Utp3 (Something about silencing protein 10), Rattus norvegicus [Q6AXX4]

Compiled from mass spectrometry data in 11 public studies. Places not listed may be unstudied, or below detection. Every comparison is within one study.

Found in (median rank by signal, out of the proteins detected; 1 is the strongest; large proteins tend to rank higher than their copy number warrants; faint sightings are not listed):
bone marrow mesenchymal stromal cells: #2800 of 7300 (1 study)
INS-1 832/13 cells: #1900 of 3200 (1 study)
heart primordium: #3400 of 7200 (1 study)
INS-1 cells: #3100 of 5000 (1 study)
NR8383 cells: #3700 of 6000 (1 study)
primitive heart tube: #4300 of 7100 (1 study)
INS-1E cells: #5200 of 10000 (1 study)
neurointermediate lobe of pituitary: #4700 of 7400 (2 studies)

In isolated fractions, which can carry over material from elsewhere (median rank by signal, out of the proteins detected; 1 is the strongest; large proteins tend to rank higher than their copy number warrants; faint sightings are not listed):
INS-1E cells, nucleus: #930 of 9300 (1 study)

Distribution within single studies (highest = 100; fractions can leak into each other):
fractions of INS-1E cells: nucleus 100, whole 5, membranes 4

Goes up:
colonic epithelial cells isolated from male Wistar Munich rats | bile acid diet (1% w/w, 10 days) vs control diet | 1.5x (n=5)
neonatal rat ventricular myocytes in culture | Tbx18 transduction vs GFP transduction | 1.3x (n=5)

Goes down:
membrane-enriched fraction of rat L6 myoblast cell line differentiated into myotubes | 3 days of differentiation vs undifferentiated myoblasts | 1.6x (n=3)
membrane-enriched fraction of rat L6 myoblast cell line differentiated into myotubes | 7-day myotubes vs undifferentiated myoblasts | 1.7x (n=3)

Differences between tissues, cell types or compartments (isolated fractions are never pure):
Rattus norvegicus INS-1E cells | nucleus vs total lysate | 19x higher (n=3)